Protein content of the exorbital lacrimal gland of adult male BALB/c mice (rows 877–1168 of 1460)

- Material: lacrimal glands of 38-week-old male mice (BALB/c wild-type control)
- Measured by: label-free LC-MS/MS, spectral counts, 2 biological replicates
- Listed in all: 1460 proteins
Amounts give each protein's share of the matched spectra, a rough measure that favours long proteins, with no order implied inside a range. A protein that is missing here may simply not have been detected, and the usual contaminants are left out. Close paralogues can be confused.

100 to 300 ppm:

| gene name | protein |
| --- | --- |
| Acaa1b | 3-ketoacyl-CoA thiolase B, peroxisomal |
| Acot2 | Acyl-coenzyme A thioesterase 2, mitochondrial |
| Acp3 | Prostatic acid phosphatase |
| Acsf2 | Medium-chain acyl-CoA ligase ACSF2, mitochondrial |
| Adhfe1 | Hydroxyacid-oxoacid transhydrogenase, mitochondrial |
| Adk | Adenosine kinase |
| Akr1c13 | Aldo-keto reductase family 1 member C13 |
| Akr7a2 | Aflatoxin B1 aldehyde reductase member 2 |
| Alcam | CD166 antigen |
| Aldh4a1 | Delta-1-pyrroline-5-carboxylate dehydrogenase, mitochondrial |
| Ank3 | Ankyrin-3 |
| Anxa11 | Annexin A11 |
| Anxa4 | Annexin A4 |
| Ap3b1 | AP-3 complex subunit beta-1 |
| Ap3m1 | AP-3 complex subunit mu-1 |
| Apip | Methylthioribulose-1-phosphate dehydratase |
| Apool | MICOS complex subunit Mic27 |
| Arfip2 | Arfaptin-2 |
| ARHGAP1 | ARHGAP1 |
| Arpc1b | Actin-related protein 2/3 complex subunit 1B |
| Arpc4 | Actin-related protein 2/3 complex subunit 4 |
| Asrgl1 | Isoaspartyl peptidase/L-asparaginase |
| Atad3a | ATPase family AAA domain-containing protein 3A |
| Atl3 | Atlastin-3 |
| Atp5f1c | ATP synthase F(1) complex subunit gamma, mitochondrial |
| Atp5mf | ATP synthase F(0) complex subunit f, mitochondrial |
| Atp6v0d1 | V-type proton ATPase subunit d 1 |
| Atp6v1e1 | V-type proton ATPase subunit E 1 |
| Atp6v1h | V-type proton ATPase subunit H |
| B4galt1 | Beta-1,4-galactosyltransferase 1 |
| Baiap2l1 | BAR/IMD domain-containing adapter protein 2-like 1 |
| Bin1 | Myc box-dependent-interacting protein 1 |
| Bsg | Basigin |
| Btf3 | Transcription factor BTF3 |
| Ca3 | Carbonic anhydrase 3 |
| Camk2d | Calcium/calmodulin-dependent protein kinase type II subunit delta |
| Capns1 | Calpain small subunit 1 |
| Caprin1 | Caprin-1 |
| Capzb | F-actin-capping protein subunit beta |
| Cbr3 | Carbonyl reductase [NADPH] 3 |
| Cct7 | T-complex protein 1 subunit eta |
| Cd151 | CD151 antigen |
| Cd82 | CD82 antigen |
| Cdc42 | Cell division control protein 42 homolog |
| Cdipt | CDP-diacylglycerol--inositol 3-phosphatidyltransferase |
| Cdv3 | Protein CDV3 |
| Cgn | Cingulin |
| Clic1 | Chloride intracellular channel protein 1 |
| Clip1 | CAP-Gly domain-containing linker protein 1 |
| Clpp | ATP-dependent Clp protease proteolytic subunit, mitochondrial |
| Cltb | Clathrin light chain B |
| Cmas | N-acylneuraminate cytidylyltransferase |
| Cnn3 | Calponin-3 |
| Cog2 | Conserved oligomeric Golgi complex subunit 2 |
| Cog5 | Conserved oligomeric Golgi complex subunit 5 |
| Col4a2 | Collagen alpha-2(IV) chain |
| Cops3 | COP9 signalosome complex subunit 3 |
| Cops4 | COP9 signalosome complex subunit 4 |
| Cox6c | Cytochrome c oxidase subunit 6C |
| Cpa3 | Mast cell carboxypeptidase A |
| Cpox | Oxygen-dependent coproporphyrinogen-III oxidase, mitochondrial |
| Cpsf6 | Cleavage and polyadenylation specificity factor subunit 6 |
| Cpt2 | Carnitine O-palmitoyltransferase 2, mitochondrial |
| Crat | Carnitine O-acetyltransferase |
| Creg1 | Protein CREG1 |
| Crip2 | Cysteine-rich protein 2 |
| Csrp1 | Cysteine and glycine-rich protein 1 |
| Cstb | Cystatin-B |
| Cux1 | Protein CASP |
| Cyb5a | Cytochrome b5 |
| Cyb5b | Cytochrome b5 type B |
| Cyc1 | Cytochrome c1, heme protein, mitochondrial |
| Cyp2a5 | Cytochrome P450 2A5 |
| Cyp4a12b | Cytochrome P450 4A12B |
| D2hgdh | D-2-hydroxyglutarate dehydrogenase, mitochondrial |
| Dad1 | Dolichyl-diphosphooligosaccharide--protein glycosyltransferase subunit DAD1 |
| Dctn2 | Dynactin subunit 2 |
| Ddx39b | Spliceosome RNA helicase Ddx39b |
| Ddx6 | Probable ATP-dependent RNA helicase DDX6 |
| Decr2 | Peroxisomal 2,4-dienoyl-CoA reductase [(3E)-enoyl-CoA-producing] |
| Derl3 | Derlin-3 |
| Dhx15 | ATP-dependent RNA helicase DHX15 |
| Diaph1 | Protein diaphanous homolog 1 |
| Dnaja1 | DnaJ homolog subfamily A member 1 |
| Dnm1l | Dynamin-1-like protein |
| Drg1 | Developmentally-regulated GTP-binding protein 1 |
| Dync1i2 | Cytoplasmic dynein 1 intermediate chain 2 |
| Dynlt1 | Dynein light chain Tctex-type 1 |
| Eefsec | Selenocysteine-specific elongation factor |
| Eftud2 | 116 kDa U5 small nuclear ribonucleoprotein component |
| Eif2b1 | Translation initiation factor eIF2B subunit alpha |
| Eif2b5 | Translation initiation factor eIF2B subunit epsilon |
| Emc1 | ER membrane protein complex subunit 1 |
| Erbin | Erbin |
| Esd | S-formylglutathione hydrolase |
| Esp15 | Exocrine gland-secreting peptide 15 |
| Esp16 | Exocrine gland secreted peptide 16 |
| Fadd | FAS-associated death domain protein |
| Fahd2a | Oxaloacetate tautomerase Fahd2a, mitochondrial |
| Fam114a2 | Protein FAM114A2 |
| Fam3d | Protein FAM3D |
| Fkbp5 | Peptidyl-prolyl cis-trans isomerase FKBP5 |
| Flii | Protein flightless-1 homolog |
| Focad | Focadhesin |
| Fth1 | Ferritin heavy chain |
| G3bp2 | Ras GTPase-activating protein-binding protein 2 |
| Galnt7 | N-acetylgalactosaminyltransferase 7 |
| Gcc2 | GRIP and coiled-coil domain-containing protein 2 |
| Gga2 | ADP-ribosylation factor-binding protein GGA2 |
| Gigyf2 | GRB10-interacting GYF protein 2 |
| Glrx | Glutaredoxin-1 |
| Gna11 | Guanine nucleotide-binding protein subunit alpha-11 |
| Gne | Bifunctional UDP-N-acetylglucosamine 2-epimerase/N-acetylmannosamine kinase |
| Golga3 | Golgin subfamily A member 3 |
| Golga5 | Golgin subfamily A member 5 |
| Golm1 | Golgi membrane protein 1 |
| Gpx4 | Phospholipid hydroperoxide glutathione peroxidase GPX4 |
| H1-3 | Histone H1.3 |
| H2-Aa | H-2 class II histocompatibility antigen, A-D alpha chain |
| Hacd3 | Very-long-chain (3R)-3-hydroxyacyl-CoA dehydratase 3 |
| Hagh | Hydroxyacylglutathione hydrolase, mitochondrial |
| Hdhd2 | Haloacid dehalogenase-like hydrolase domain-containing protein 2 |
| Hist2h2aa1 | Histone H2A type 2-A |
| Hk2 | Hexokinase-2 |
| Hmgb1 | High mobility group protein B1 |
| Hnrnpa1 | Heterogeneous nuclear ribonucleoprotein A1 |
| Hnrnpc | Heterogeneous nuclear ribonucleoproteins C1/C2 |
| Hsdl2 | Hydroxysteroid dehydrogenase-like protein 2 |
| Hsph1 | Heat shock protein 105 kDa |
| Huwe1 | E3 ubiquitin-protein ligase HUWE1 |
| Igkc | Immunoglobulin kappa constant |
| Ilf2 | Interleukin enhancer-binding factor 2 |
| Impdh1 | Inosine-5'-monophosphate dehydrogenase 1 |
| Irf3 | Interferon regulatory factor 3 |
| Isoc1 | Isochorismatase domain-containing protein 1 |
| Itgb1 | Integrin beta-1 |
| Itpa | Inosine triphosphate pyrophosphatase |
| Kdelr1 | ER lumen protein-retaining receptor 1 |
| Kpna4 | Importin subunit alpha-3 |
| Kpnb1 | Importin subunit beta-1 |
| Ktn1 | Kinectin |
| Lactb2 | Endoribonuclease LACTB2 |
| Lamp1 | Lysosome-associated membrane glycoprotein 1 |
| Lasp1 | LIM and SH3 domain protein 1 |
| Lrpprc | Leucine-rich PPR motif-containing protein, mitochondrial |
| Lrrc47 | Leucine-rich repeat-containing protein 47 |
| Ltf | Lactotransferrin |
| Macroh2a1 | Core histone macro-H2A.1 |
| Man1a1 | Mannosyl-oligosaccharide 1,2-alpha-mannosidase IA |
| Mapk1 | Mitogen-activated protein kinase 1 |
| Matr3 | Matrin-3 |
| Mavs | Mitochondrial antiviral-signaling protein |
| Mcfd2 | Multiple coagulation factor deficiency protein 2 homolog |
| Mrpl12 | Large ribosomal subunit protein bL12m |
| Mup5 | Major urinary protein 5 |
| Mybbp1a | Myb-binding protein 1A |
| Napg | Gamma-soluble NSF attachment protein |
| Nceh1 | Neutral cholesterol ester hydrolase 1 |
| Ndufa8 | NADH dehydrogenase [ubiquinone] 1 alpha subcomplex subunit 8 |
| Ndufs2 | NADH dehydrogenase [ubiquinone] iron-sulfur protein 2, mitochondrial |
| Ndufs3 | NADH dehydrogenase [ubiquinone] iron-sulfur protein 3, mitochondrial |
| Ndufs8 | NADH dehydrogenase [ubiquinone] iron-sulfur protein 8, mitochondrial |
| Ndufv2 | NADH dehydrogenase [ubiquinone] flavoprotein 2, mitochondrial |
| Nherf1 | Na(+)/H(+) exchange regulatory cofactor NHE-RF1 |
| Nlrx1 | NLR family member X1 |
| Nop56 | Nucleolar protein 56 |
| Nploc4 | Nuclear protein localization protein 4 homolog |
| Nudcd1 | NudC domain-containing protein 1 |
| Nup155 | Nuclear pore complex protein Nup155 |
| Nup93 | Nuclear pore complex protein Nup93 |
| Odr4 | Protein odr-4 homolog |
| Osbp | Oxysterol-binding protein 1 |
| Ostf1 | Osteoclast-stimulating factor 1 |
| Otub1 | Ubiquitin thioesterase OTUB1 |
| Pacsin2 | Protein kinase C and casein kinase substrate in neurons protein 2 |
| Pafah1b2 | Platelet-activating factor acetylhydrolase IB subunit alpha2 |
| Pak2 | Serine/threonine-protein kinase PAK 2 |
| Pam | Peptidyl-glycine alpha-amidating monooxygenase |
| Pcmt1 | Protein-L-isoaspartate(D-aspartate) O-methyltransferase |
| Pdcd6 | Programmed cell death protein 6 |
| Pdxk | Pyridoxal kinase |
| Pex11a | Peroxisomal membrane protein 11A |
| Pgrmc1 | Membrane-associated progesterone receptor component 1 |
| Pgrmc2 | Membrane-associated progesterone receptor component 2 |
| Phyh | Phytanoyl-CoA dioxygenase, peroxisomal |
| Pi4ka | Phosphatidylinositol 4-kinase alpha |
| Pkp2 | Plakophilin-2 |
| Pls1 | Plastin-1 |
| Pmpca | Mitochondrial-processing peptidase subunit alpha |
| Postn | Periostin |
| Ppp1cb | Serine/threonine-protein phosphatase PP1-beta catalytic subunit |
| Ppp1r12a | Protein phosphatase 1 regulatory subunit 12A |
| Ppp1r1b | Protein phosphatase 1 regulatory subunit 1B |
| Prelp | Prolargin |
| Prkaca | cAMP-dependent protein kinase catalytic subunit alpha |
| Prkar1a | cAMP-dependent protein kinase type I-alpha regulatory subunit |
| Prkar2b | cAMP-dependent protein kinase type II-beta regulatory subunit |
| Prpf8 | Pre-mRNA-processing-splicing factor 8 |
| Prpsap2 | Phosphoribosyl pyrophosphate synthase-associated protein 2 |
| Psmb2 | Proteasome subunit beta type-2 |
| Psmb3 | Proteasome subunit beta type-3 |
| Psmb7 | Proteasome subunit beta type-7 |
| Psmd12 | 26S proteasome non-ATPase regulatory subunit 12 |
| Psmd5 | 26S proteasome non-ATPase regulatory subunit 5 |
| Psme2 | Proteasome activator complex subunit 2 |
| Ptbp3 | Polypyrimidine tract-binding protein 3 |
| Ptges3 | Prostaglandin E synthase 3 |
| Pura | Transcriptional activator protein Pur-alpha |
| Rab10 | Ras-related protein Rab-10 |
| Rab14 | Ras-related protein Rab-14 |
| Rab18 | Ras-related protein Rab-18 |
| Rab1b | Ras-related protein Rab-1B |
| Rab21 | Ras-related protein Rab-21 |
| Rab27a | Ras-related protein Rab-27A |
| Rab3gap1 | Rab3 GTPase-activating protein catalytic subunit |
| Rab3gap2 | Rab3 GTPase-activating protein non-catalytic subunit |
| Rabep2 | Rab GTPase-binding effector protein 2 |
| Ranbp2 | E3 SUMO-protein ligase RanBP2 |
| Rer1 | Protein RER1 |
| Rida | 2-iminobutanoate/2-iminopropanoate deaminase |
| Rpl18a | Large ribosomal subunit protein eL20 |
| Rpl21 | Large ribosomal subunit protein eL21 |
| Rpl22 | Large ribosomal subunit protein eL22 |
| Rpl22l1 | Ribosomal protein eL22-like 1 |
| Rpl28 | Large ribosomal subunit protein eL28 |
| Rpl29 | Large ribosomal subunit protein eL29 |
| Rpl30 | Large ribosomal subunit protein eL30 |
| Rpl32 | Large ribosomal subunit protein eL32 |
| Rpl35 | Large ribosomal subunit protein uL29 |
| Rpl8 | Large ribosomal subunit protein uL2 |
| Rplp1 | Large ribosomal subunit protein P1 |
| Rps11 | Small ribosomal subunit protein uS17 |
| Rps14 | Small ribosomal subunit protein uS11 |
| Rps28 | Small ribosomal subunit protein eS28 |
| Rps6 | Small ribosomal subunit protein eS6 |
| Rps6ka1 | Ribosomal protein S6 kinase alpha-1 |
| Rras2 | Ras-related protein R-Ras2 |
| Scamp1 | Secretory carrier-associated membrane protein 1 |
| Scgb2b12 | ABPBG12 |
| Scrn2 | Secernin-2 |
| Sdr39u1 | Epimerase family protein SDR39U1 |
| Sec62 | Translocation protein SEC62 |
| Selenot | Thioredoxin reductase-like selenoprotein T |
| Septin2 | Septin-2 |
| Septin7 | Septin-7 |
| Serpina1b | Alpha-1-antitrypsin 1-2 |
| Serpina3k | Serine protease inhibitor A3K |
| Serpinh1 | Serpin H1 |
| Set | Protein SET |
| Sf3b1 | Splicing factor 3B subunit 1 |
| Shmt2 | Serine hydroxymethyltransferase, mitochondrial |
| Skic2 | Superkiller complex protein 2 |
| Skic8 | Superkiller complex protein 8 |
| Slc25a20 | Mitochondrial carnitine/acylcarnitine carrier protein |
| Slc33a1 | Acetyl-coenzyme A transporter 1 |
| Slc4a1 | Band 3 anion transport protein |
| Slc7a5 | Large neutral amino acids transporter small subunit 1 |
| Smpdl3a | Cyclic GMP-AMP phosphodiesterase SMPDL3A |
| Snrnp200 | U5 small nuclear ribonucleoprotein 200 kDa helicase |
| Snrpb | Small nuclear ribonucleoprotein-associated protein B |
| Spcs1 | Signal peptidase complex subunit 1 |
| Ssb | Lupus La protein homolog |
| Ssbp1 | Single-stranded DNA-binding protein, mitochondrial |
| Strap | Serine-threonine kinase receptor-associated protein |
| Stx12 | Syntaxin-12 |
| Stx18 | Syntaxin-18 |
| Tapbp | Tapasin |
| Tbc1d4 | TBC1 domain family member 4 |
| Tbc1d8b | TBC1 domain family member 8B |
| Tecr | Very-long-chain enoyl-CoA reductase |
| Tf | Serotransferrin |
| Tgm2 | Protein-glutamine gamma-glutamyltransferase 2 |
| Tgoln1 | Trans-Golgi network integral membrane protein 1 |
| Thnsl2 | Threonine synthase-like 2 |
| Timm44 | Mitochondrial import inner membrane translocase subunit TIM44 |
| Tkfc | Triokinase/FMN cyclase |
| Tmed7 | Transmembrane emp24 domain-containing protein 7 |
| Tmem14c | Transmembrane protein 14C |
| Tom1 | Target of Myb1 membrane trafficking protein |
| Tpm2 | Tropomyosin beta chain |
| Tspo | Translocator protein |
| Tubb5 | Tubulin beta-5 chain |
| Txn | Thioredoxin |
| Ubqln1 | Ubiquilin-1 |
| Uqcrb | Cytochrome b-c1 complex subunit 7 |
| Vamp3 | Vesicle-associated membrane protein 3 |
| Vamp8 | Vesicle-associated membrane protein 8 |
| Vdac3 | Non-selective voltage-gated ion channel VDAC3 |
| Vmp1 | Vacuole membrane protein 1 |
| Vwa8 | von Willebrand factor A domain-containing protein 8 |
| Wfs1 | Wolframin |
| Ybx1 | Y-box-binding protein 1 |